# Metabolites in culture medium conditioned by human BT-474 breast cancer cells

BT-474 human breast carcinoma cells were grown in RPMI-1640 with 10% dialysed fetal bovine serum, and the medium was collected 24 h after it was last changed, in cultures given only the DMSO vehicle. The medium was extracted with methanol and measured by targeted LC-MS/MS. Such spent medium mixes leftover ingredients of the fresh formulation with compounds the cells consume or release.

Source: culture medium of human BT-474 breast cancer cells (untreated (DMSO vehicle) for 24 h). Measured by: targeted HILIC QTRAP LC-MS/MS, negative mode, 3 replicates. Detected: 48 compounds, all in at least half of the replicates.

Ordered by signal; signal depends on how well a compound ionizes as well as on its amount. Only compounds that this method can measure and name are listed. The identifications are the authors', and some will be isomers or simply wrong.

Glucose
Glutamic acid
Arginine
Histidine
Glutamine
Methionine
Isoleucine
Tyrosine
Aspartic acid
Leucine
Cystine
Valine
Alanine
Lysine
Tryptophan
Pyridoxine
Ornithine
Threonine
Serine
Nicotinamide
Proline
Urea
Asparagine
Phenylalanine
CAR 2:0
Biotin
Palmitic acid
Glycine
Lactic acid
Pantothenic acid
Taurine
Malic acid
Pyruvic acid
myo-Inositol
2-Oxoglutaric acid
Folic acid
Butyric acid
Citrulline
Uric acid
Propionic acid
Cysteine
Palmitoleic acid
Stearic acid
Cyanocobalamin
Oxaloacetic acid
Riboflavin
FAD
NAD+

The top of the list is dominated by RPMI-1640 ingredients such as glucose, glutamate, arginine, histidine, glutamine and the vitamin pyridoxine, so it largely reflects what remains of the fresh medium after a day of culture.